== Smap1 – Stromal membrane-associated protein 1 in Mus musculus ==

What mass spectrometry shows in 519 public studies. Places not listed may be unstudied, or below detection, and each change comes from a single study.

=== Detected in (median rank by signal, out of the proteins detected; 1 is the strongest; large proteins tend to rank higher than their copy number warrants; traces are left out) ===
cancer-associated fibroblasts; no. 260 of 5500 (1 study)
primary neurons; no. 780 of 9200 (1 study)
cultured hippocampal neurons; no. 620 of 4400 (1 study)
nucleus accumbens; no. 560 of 3600 (2 studies, 510 to 610)
midbrain; no. 700 of 5100 (1 study)
femur; no. 870 of 6200 (1 study)
pelvis; no. 910 of 6100 (1 study)
bone marrow inflammatory monocytes; no. 1000 of 6700 (1 study)
reticulocytes; no. 560 of 2000 (1 study)
forearm bone; no. 1000 of 6400 (1 study)
sciatic nerve; no. 1000 of 6400 (5 studies, 960 to 1900)
cortex; no. 850 of 4200 (3 studies, 750 to 1500)
olfactory bulb; no. 840 of 3600 (3 studies, 830 to 840)
brainstem; no. 1000 of 5000 (2 studies, 830 to 1200)
hippocampal neurons; no. 1200 of 7300 (2 studies, 930 to 1500)
calvaria; no. 980 of 4600 (1 study)
frontal cortex; no. 980 of 4200 (3 studies, 750 to 1000)
striatum; no. 1100 of 4900 (10 studies, middle half 930 to 1400)
brain; no. 1100 of 5000 (43 studies, middle half 890 to 1500)
cultured microglia; no. 1300 of 7000 (1 study)
C2C12 cells; no. 1300 of 6100 (2 studies, 910 to 1600)
paw skin; no. 1300 of 6900 (2 studies, 1100 to 1600)
cerebral cortex; no. 1100 of 4400 (16 studies, middle half 940 to 1400)
corpus callosum; no. 1200 of 5100 (2 studies, 1100 to 1300)
hippocampus; no. 1100 of 4100 (44 studies, middle half 810 to 1400)
liver sinusoidal endothelial cells; no. 1400 of 6500 (1 study)
mini-oocytes; no. 1400 of 6000 (1 study)
dentate gyrus; no. 1100 of 3800 (2 studies, 680 to 1500)
peripheral nerve; no. 970 of 2900 (1 study)
splenic red pulp macrophages; no. 1500 of 6400 (1 study)
hypothalamus; no. 1100 of 3900 (9 studies, middle half 1100 to 1300)
visceral adipose tissue; no. 1500 of 6300 (2 studies, 1100 to 1900)
neural retina; no. 1500 of 6200 (2 studies, 1300 to 1700)
peritoneal macrophages; no. 1600 of 6800 (1 study)
ventral tegmental area; no. 1100 of 3200 (1 study)
hippocampal CA pyramidal cell layer; no. 1200 of 3800 (1 study)
dorsal root ganglion; no. 1900 of 8800 (2 studies, 1500 to 2200)
jejunum; no. 1500 of 5400 (3 studies, 1300 to 2500)
medial prefrontal cortex; no. 990 of 2400 (1 study)
embryonic cerebral cortex; no. 1600 of 6200 (2 studies, 1500 to 1700)
Hepa 1-6 cells; no. 1600 of 6100 (2 studies, 1100 to 2100)
dentate gyrus granule cell layer; no. 1300 of 3700 (1 study)
prefrontal cortex; no. 1600 of 5600 (4 studies, 980 to 2000)
mixed forebrain culture; no. 1300 of 3300 (1 study)
motor cortex; no. 1000 of 2100 (1 study)
thalamus; no. 1600 of 5200 (2 studies, 1000 to 2200)
retina; no. 1500 of 4500 (9 studies, middle half 1300 to 1800)
embryo head; no. 2000 of 7400 (1 study)
cerebellum; no. 1400 of 3600 (9 studies, middle half 1200 to 2100)
spinal cord stem cell cultures; no. 1700 of 4900 (1 study)
bone marrow neutrophils; no. 1500 of 3800 (2 studies, 1300 to 1600)
neuroblastoma tumor; no. 2200 of 8200 (2 studies, 1600 to 2700)
forebrain; no. 1700 of 4700 (2 studies, 820 to 2500)
cortical neurons; no. 1800 of 5200 (8 studies, middle half 1200 to 2200)
cortical astrocytes; no. 2000 of 6500 (1 study)
spleen; no. 2100 of 7500 (9 studies, middle half 1600 to 2600)
Hoxb8-derived neutrophils; no. 1600 of 3900 (1 study)
blood basophils; no. 1500 of 3700 (1 study)
small cell lung cancer cells; no. 1900 of 5700 (1 study)
spinal cord; no. 1500 of 3400 (4 studies, 920 to 1800)
small intestine epithelium; no. 1700 of 4900 (1 study)
bone marrow; no. 2000 of 6200 (3 studies, 1500 to 2100)
astrocytes; no. 2100 of 6800 (2 studies, 1400 to 2800)
ventral mesencephalon; no. 970 of 1500 (1 study)
lens; no. 1400 of 3100 (2 studies)
blastocyst; no. 1700 of 4400 (3 studies, 1600 to 1900)
Hoxb8 progenitor cells; no. 1800 of 4800 (1 study)
medial forebrain bundle; no. 990 of 1500 (1 study)
morula; no. 1700 of 4300 (2 studies, 1000 to 2300)
MII oocytes; no. 1900 of 5200 (2 studies, 1700 to 2000)
neocortex; no. 1900 of 5100 (1 study)
calvarial osteoblasts; no. 1800 of 4800 (1 study)
gonadal white adipocytes; no. 2300 of 7600 (1 study)
adipose tissue; no. 2100 of 6500 (1 study)
leukemia stem cells; no. 2100 of 6100 (2 studies, 1300 to 2900)
AML12 cells; no. 1700 of 4100 (3 studies, 1400 to 1700)
subcutaneous adipose tissue; no. 2100 of 6200 (2 studies, 2100 to 2200)
microglia; no. 2100 of 6300 (7 studies, 1900 to 4600)
BV-2 cells; no. 2100 of 6200 (3 studies, 770 to 2600)
thoracic aorta; no. 2400 of 7900 (1 study)
full-grown oocytes; no. 1700 of 3800 (2 studies, 1400 to 2000)
natural killer cells; no. 1900 of 4600 (2 studies, 1300 to 2400)
posterior presomitic mesoderm; no. 2400 of 7400 (1 study)
neural stem cells; no. 1800 of 4000 (3 studies, 1500 to 2300)
muscle stem cells; no. 2300 of 6900 (1 study)
late 1-cell embryo; no. 2000 of 5200 (2 studies, 1700 to 2300)
macrophages; no. 2100 of 5500 (2 studies, 1900 to 2200)
cortico-hippocampal neurons; no. 1700 of 3800 (1 study)
spermatogonia; no. 2200 of 5900 (2 studies, 1800 to 2600)
epididymal white adipose tissue; no. 2100 of 5500 (4 studies, 1800 to 2500)
spermatocytes; no. 2400 of 7000 (1 study)
colon epithelium (Mus musculus with Citrobacter rodentium); no. 2300 of 6300 (1 study)
cecum; no. 1900 of 4200 (1 study)
late 2-cell embryo; no. 2100 of 5200 (2 studies, 1800 to 2300)
cortical cultures (Mus musculus with Human alphaherpesvirus 1); no. 1800 of 4100 (1 study)
cortical thymic epithelial cells; no. 1600 of 2900 (1 study)
glomerulus; no. 2300 of 6100 (3 studies, 1500 to 2700)
colon; no. 2300 of 6100 (6 studies, 2000 to 4800)
brain endothelial cells; no. 1900 of 4300 (5 studies, 960 to 2100)
cortical cultures; no. 1900 of 4200 (1 study)
MIN6 cells; no. 2200 of 5600 (2 studies, 2100 to 2400)
B16-F10 cells; no. 2600 of 7400 (1 study)
bone marrow-derived macrophages; no. 2400 of 6200 (7 studies, 2200 to 3100)
pancreatic islets; no. 2300 of 5900 (5 studies, 1600 to 3300)
stomach; no. 2700 of 7700 (3 studies, 2600 to 3100)
NSC-34 cells; no. 2500 of 6300 (1 study)
heart left ventricle; no. 2200 of 5000 (1 study)
somites; no. 2700 of 7500 (1 study)
Ba/F3 cells; no. 2300 of 5300 (2 studies, 2100 to 2500)
brown adipose tissue; no. 2400 of 6000 (5 studies, 1900 to 2800)
immortalized bone marrow-derived macrophages; no. 2000 of 3900 (4 studies, 1300 to 2900)
anterior presomitic mesoderm; no. 2800 of 7500 (1 study)
kidney; no. 2300 of 5200 (16 studies, middle half 1800 to 3000)
intestine; no. 2800 of 7600 (3 studies, 2300 to 2900)
embryonic fibroblasts; no. 2600 of 6400 (20 studies, middle half 2200 to 2800)
CD4+ T cells; no. 2700 of 7100 (7 studies, 2000 to 4100)
tail tendon; no. 1600 of 2300 (1 study)
lung; no. 2500 of 5800 (15 studies, middle half 1600 to 2900)
spinal cord macrophages; no. 3000 of 8400 (1 study)
subcutaneous white adipose tissue; no. 2600 of 6100 (3 studies, 2000 to 3400)
J774A.1 cells; no. 2500 of 5900 (1 study)
embryo; no. 2400 of 5400 (2 studies, 1400 to 3400)
ovary; no. 2700 of 6900 (2 studies, 2300 to 3200)
forebrain excitatory neurons; no. 2300 of 4700 (1 study)
NIH-3T3 cells; no. 2300 of 4900 (7 studies, 1600 to 2900)
granulosa cells; no. 1900 of 3200 (1 study)
Hoxb8-derived macrophages; no. 2400 of 5100 (2 studies, 1900 to 2900)
hematopoietic progenitor cells; no. 2700 of 6600 (1 study)
tenocytes; no. 2700 of 6200 (1 study)
MutuDC cells; no. 2700 of 6400 (1 study)
fibroblasts; no. 3000 of 7900 (1 study)
preCFU-E bone marrow progenitors; no. 2300 of 4400 (1 study)
IMG microglial cells; no. 3000 of 7700 (2 studies)
pericytes; no. 2400 of 5000 (1 study)
Neuro-2a cells; no. 2900 of 7200 (2 studies, 2200 to 3700)
cardiomyocytes; no. 2600 of 5500 (1 study)
cortical neurons (Mus musculus with West Nile virus); no. 2400 of 4800 (1 study)
liver endothelial cells; no. 2200 of 4100 (1 study)
C2C12 myotubes; no. 2100 of 3700 (2 studies, 2100 to 2200)
GT1-7 cells; no. 2200 of 3700 (1 study)
podocytes; no. 2600 of 5500 (2 studies, 2200 to 3000)
naive CD8+ T cells; no. 2300 of 4300 (1 study)
liver; no. 2700 of 5700 (51 studies, middle half 2400 to 3200)
preMegE bone marrow progenitors; no. 2300 of 4200 (1 study)
embryonic stem cells; no. 2600 of 5500 (16 studies, middle half 2300 to 3100)
proximal colon; no. 2800 of 5900 (1 study)
large intestine; no. 3100 of 7300 (1 study)
LM3 cells; no. 2700 of 5800 (1 study)
glomerular endothelial cells; no. 2300 of 4000 (1 study)
lung neutrophils; no. 2300 of 4000 (2 studies, 2200 to 2400)
cardiac outflow tract; no. 2900 of 6200 (1 study)
blood progenitor cells; no. 3300 of 8300 (1 study)
hepatoma cells; no. 3400 of 8600 (1 study)
small intestine; no. 2800 of 6000 (2 studies, 2800 to 2900)
iKras PDAC cells; no. 2600 of 5100 (1 study)
Paneth cells; no. 2500 of 4600 (1 study)
intestinal organoids; no. 2700 of 5300 (2 studies, 2600 to 2800)
fetal liver HSPCs; no. 2300 of 3800 (1 study)
distal colon; no. 2900 of 6000 (1 study)
glomeruli; no. 3700 of 9700 (1 study)
pancreas; no. 3300 of 7400 (2 studies, 2300 to 4200)
kidney glomerulus; no. 3600 of 8800 (1 study)
MEF cells; no. 2700 of 5100 (1 study)
lineage-negative bone marrow cells; no. 2400 of 4000 (1 study)
heart; no. 2600 of 4600 (6 studies, 2000 to 3700)
CD8+ T cells; no. 3200 of 6800 (9 studies, middle half 2800 to 3700)
Paneth cells (Mus musculus with Salmonella enterica); no. 2600 of 4600 (1 study)
γδT17 cells; no. 3000 of 6100 (1 study)
retinal progenitor cells; no. 2700 of 4700 (1 study)
oocytes; no. 2400 of 3700 (3 studies, 950 to 3200)
alveolar macrophages; no. 2500 of 4000 (1 study)
pancreatic cancer cells; no. 3300 of 7100 (1 study)
blood myeloid cells; no. 3000 of 6000 (1 study)
colon epithelial cells; no. 3200 of 6800 (3 studies, 1800 to 3800)
kidney tubules; no. 3000 of 6100 (2 studies, 2000 to 4100)
ML-1 cells; no. 3300 of 7000 (1 study)
circle of Willis; no. 2500 of 4000 (1 study)
naive CD4+ T cells; no. 2700 of 4500 (1 study)
diaphragm; no. 3100 of 6100 (1 study)
mesangial cells; no. 2400 of 3500 (1 study)
ileum; no. 3200 of 6100 (1 study)
thymus; no. 3600 of 7900 (2 studies, 2800 to 4400)
osteoclasts; no. 2400 of 3500 (1 study)
CLU177 cells; no. 2600 of 4100 (1 study)
soleus muscle; no. 2800 of 4500 (2 studies, 2700 to 2800)
round spermatids; no. 3000 of 5200 (1 study)
lymph node T cells; no. 3500 of 7000 (1 study)
mast cells; no. 3400 of 6600 (1 study)
testis; no. 3500 of 7200 (5 studies, 2100 to 4000)
bone marrow monocytes; no. 2700 of 4100 (1 study)
gastruloids; no. 3000 of 5000 (1 study)
aorta; no. 2900 of 4600 (2 studies, 2800 to 3000)
hepatocytes; no. 3700 of 7700 (2 studies, 2400 to 5000)
sublingual gland; no. 2700 of 3900 (1 study)
peritoneal mast cells; no. 2900 of 4700 (1 study)
BMA3.1A7 cells; no. 3200 of 5500 (1 study)
RAW264.7 cells; no. 3100 of 5300 (3 studies, 2600 to 3300)
T cells; no. 3500 of 6800 (2 studies, 3000 to 4000)
skin fibroblasts; no. 3200 of 5400 (1 study)
activated CD4+ T cells; no. 3000 of 4600 (2 studies, 2900 to 3000)
Th2 cells; no. 3700 of 7200 (2 studies, 2800 to 4600)
immortalized macrophages; no. 3100 of 4900 (1 study)
intestinal epithelial cells; no. 3800 of 7300 (1 study)
skeletal muscle; no. 3900 of 7500 (2 studies, 3300 to 4500)
spleen B cells; no. 3500 of 5900 (2 studies, 2900 to 4100)
head; no. 3500 of 5800 (1 study)
N9 microglia; no. 3600 of 6300 (1 study)
activated B cells; no. 4000 of 7800 (2 studies, 3800 to 4300)
B16 cells; no. 3400 of 5600 (1 study)
mIMCD-3 cells; no. 3200 of 4700 (1 study)
spinal cord neural stem cells; no. 3400 of 5400 (1 study)
lung fibroblasts; no. 3900 of 7100 (1 study)
cytotoxic T cells; no. 3800 of 6600 (3 studies, 2400 to 4500)
lung adenocarcinoma cells; no. 3500 of 5500 (1 study)
marginal zone B cells; no. 3300 of 4900 (1 study)
primary myoblasts; no. 3700 of 6000 (1 study)
splenic marginal zone B cells; no. 3400 of 4900 (1 study)
pancreatic epithelial cells; no. 3600 of 5400 (1 study)
E0771 cells; no. 3900 of 6000 (1 study)
B cells; no. 4100 of 6800 (2 studies, 3000 to 5200)
pancreatic cancer organoids; no. 3600 of 5100 (1 study)
pluripotent stem cells; no. 4200 of 7000 (1 study)
preosteoclasts; no. 3800 of 5600 (1 study)
gonadal adipose tissue; no. 4100 of 6400 (1 study)
AML cells; no. 3800 of 5600 (1 study)
mammary xenograft tumor (Homo sapiens with Mus musculus); no. 4800 of 8100 (1 study)
MH22a cells; no. 4300 of 6300 (1 study)
hippocampal graft (Homo sapiens with Mus musculus); no. 4800 of 7600 (1 study)

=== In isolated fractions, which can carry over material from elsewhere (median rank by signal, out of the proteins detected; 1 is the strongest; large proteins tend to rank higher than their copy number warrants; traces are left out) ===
cortical neuron neurites, neurites; no. 320 of 4500 (1 study)
cortical neuron soma, soma; no. 680 of 5800 (1 study)
frontal cortex, synaptosomes; no. 560 of 3000 (1 study)
blood plasma, extracellular vesicles; no. 400 of 1500 (1 study)
hippocampus, cytosol; no. 1100 of 7800 (1 study)
cerebral cortex, synaptosomes; no. 1100 of 8100 (1 study)
kidney, nuclear extract; no. 1100 of 7200 (1 study)
cerebral cortex, synaptoneurosomes; no. 1200 of 8600 (1 study)
brain microvessels, microvascular fragments; no. 1400 of 9100 (1 study)
hippocampus, synaptosomes; no. 1200 of 6600 (2 studies, 1000 to 1300)
striatum, synaptosomes; no. 1400 of 7800 (1 study)
cerebral cortex, cytosol; no. 1400 of 8200 (1 study)
lung, nuclear extract; no. 1400 of 7400 (1 study)
gonadal white adipocytes, culture medium; no. 1400 of 6900 (1 study)
C2C12 cells, cytoplasm; no. 1400 of 6900 (1 study)
inferior colliculus, synaptosome-enriched P2 fraction; no. 1200 of 4700 (1 study)
brain endothelial cells, extracellular vesicles; no. 1500 of 4900 (1 study)
bone marrow, cytoplasm; no. 2400 of 8000 (1 study)

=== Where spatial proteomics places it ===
endoplasmic reticulum (UniProt gives cell membrane); cortical neurons, primary neurons
cytoplasm (UniProt gives cell membrane); liver

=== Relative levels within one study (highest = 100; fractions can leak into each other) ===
blastocyst 100, MII oocytes 68, morula 58, late 1-cell embryo 55, down to 8-cell embryo 47
cultured microglia 100, microglia 54, BV-2 cells 45
brain 100, kidney 79, liver 51
brain 100, spleen 43, bone marrow 41, small intestine 28, down to heart 10
fractions of neural stem cells: whole 100, cytosol 55, nucleus 44
olfactory bulb 100, frontal cortex 87, hippocampus 79, striatum 69, down to cerebellum 43
fractions of 4T1 cells: motile vesicles 100, large extracellular vesicles 87, blebbisomes 69, 2800 g pellet 66, down to small extracellular vesicles 49

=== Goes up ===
blastocyst vs full-grown oocyte — blastocysts from C57BL/6J female x PWK/PhJ male mice, cultured in vitro from 8-cell embryos vs full-grown oocytes of C57BL/6J female mice — 1.8x (n=2)
C. rodentium-attached vs non-attached cells, wild-type infection at 6 dpi — EpCAM+ colonic epithelial cells sorted from distal colon of C57BL/6 mice — 1.4x (n=3)
Foxn1 overexpression vs GFP control, both in normoxia — cultured mouse keratinocytes co-cultured with dermal fibroblasts — 1.5x
lanifibranor (30 mg/kg, 21 days) vs vehicle — liver of female Lal-/- (lysosomal acid lipase-deficient) mice — 1.7x (n=4)
Neisseria OMVs (50 µg/mL, 24 h) vs PBS — mouse macrophages in culture — 1.8x (n=3)
IL-4 vs untreated — cultured primary mouse mast cells — 1.6x (n=4)
IgE and IL-4 vs untreated — cultured primary mouse mast cells — 1.7x (n=4)
Ube2h conditional knockout vs wild type — sorted blood reticulocytes of mice — 1.5x (n=3)
Ube2h conditional knockout (Vav1-Cre) vs wild type — sorted blood reticulocytes of mice — 1.5x (n=3)
Maea conditional knockout (Vav1-Cre) vs wild type — sorted blood reticulocytes of mice — 1.6x (n=2)
Pkp2 conditional knockout vs control — right ventricle of mice — 1.3x (n=5)
round spermatids vs late diplotene spermatocytes — sorted male germ cells from mouse testis — 3.1x (n=3)

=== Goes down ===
methyl beta-cyclodextrin (6 h) vs vehicle — membrane fraction of bone marrow cells from INR leukemic mice cultured ex vivo — 1.5x (n=3)
methyl beta-cyclodextrin (24 h) vs vehicle — membrane fraction of bone marrow cells from INR leukemic mice cultured ex vivo — 1.6x (n=3)
aged vs postnatal day 25 — brain of mice — 3.2x (n=3)
wild-type C. rodentium-attached cells (6 dpi) vs uninfected — EpCAM+ colonic epithelial cells sorted from distal colon of C57BL/6 mice — 1.5x (n=3)
CRM12 C. rodentium-attached cells (6 dpi) vs uninfected — EpCAM+ colonic epithelial cells sorted from distal colon of C57BL/6 mice — 1.7x (n=3)
CYLD-deficient vs wild-type, day 3 of reprogramming — mouse embryonic fibroblasts and early iPSC colonies during reprogramming with Yamanaka factors — 2.1x (n=3)
CYLD-deficient vs wild-type, day 4 of reprogramming — mouse embryonic fibroblasts and early iPSC colonies during reprogramming with Yamanaka factors — 3.1x (n=3)
wild-type Citrobacter rodentium infection vs uninfected — intestinal epithelial cells isolated from the colon of mice — 1.3x (n=2)
osmotic stress (sucrose 450 mosm/L, 24 h) vs control medium, both Bpgm knockdown — mouse embryonic fibroblast (MEF) cells — 1.6x (n=5)
valinomycin vs vehicle — mouse NIH-3T3 fibroblasts — 3.2x (n=3)
early pachytene vs zygotene spermatocytes — sorted male germ cells from mouse testis — 1.5x (n=3)
early diplotene vs late pachytene spermatocytes — sorted male germ cells from mouse testis — 1.5x (n=3)

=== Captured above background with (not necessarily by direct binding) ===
astrocyte TurboID pull-down vs tdTomato control pull-down, both PBS-injected — streptavidin pull-downs of biotinylated proteins from cortex of adult mice with astrocyte-specific AAV expression — 2.4x (n=3)
AP-2 alpha immunoprecipitation vs control IgG immunoprecipitation — anti-AP-2 alpha and control IgG immunoprecipitates from cerebellum of 8-week-old wild-type mice — quantified only in AP-2 alpha IP (n=4)
TRF2 ChIP vs IgG ChIP — ChIP pull-downs of crosslinked chromatin from mouse R1E embryonic stem cells — quantified only in TRF2 ChIP (n=4)
BIN1 isoform 1-TurboID vs cytosolic TurboID proximity labeling — streptavidin pull-downs of TurboID-biotinylated proteins from hippocampus-cortex of adult C57BL/6J mice expressing TurboID in neurons after 5 days of biotin in drinking water — 2.1x (n=9)
Advillin-Cre TurboID vs Cre-negative control, both given biotin water — streptavidin pull-downs from plantar paw skin of adult mice fed biotin water — quantified only in TurboID peripheral terminals (n=9)
PSD-targeted TurboID vs no TurboID — streptavidin pull-downs from somatosensory cortex of Tlx3-Cre mice (layer 5 IT neurons) — 2.8x (n=2)
PSD-targeted TurboID vs no TurboID — streptavidin pull-downs from somatosensory cortex of Sim1-Cre mice (layer 5 PT neurons) — 2.2x (n=2)

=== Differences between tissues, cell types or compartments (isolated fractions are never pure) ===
MoVes vs small EVs — extracellular vesicles from mouse 4T1 breast cancer cells — 2.3x higher (n=3)
brain capillary fraction vs whole brain lysate — Mus musculus — 2.6x lower (n=4)
isolated brain endothelial cells vs full brain tissue — Mus musculus — 2.2x lower (n=4)
cerebellum vs hippocampus, males — Mus musculus synaptic membranes — 1.6x lower (n=4)
cerebellum vs frontal cortex — Mus musculus — 2x lower (n=8)
dorsal spinal cord vs dorsal root ganglia — Mus musculus — 1.5x higher (n=6)
kidney vs liver, ZT4 — Mus musculus nuclear extract — 3.6x higher (n=3)
kidney vs liver, ZT7 — Mus musculus nuclear extract — 2.4x higher (n=3)
Lgr5-high cells vs Lgr5-low cells — Mus musculus — 1.9x lower (n=12)
liver vs brain — Mus musculus — 2x lower (n=2)
lung vs liver, ZT7 — Mus musculus nuclear extract — 2.2x higher (n=3)
nucleus vs whole cell input — mouse neural stem cells — 2.1x lower (n=4)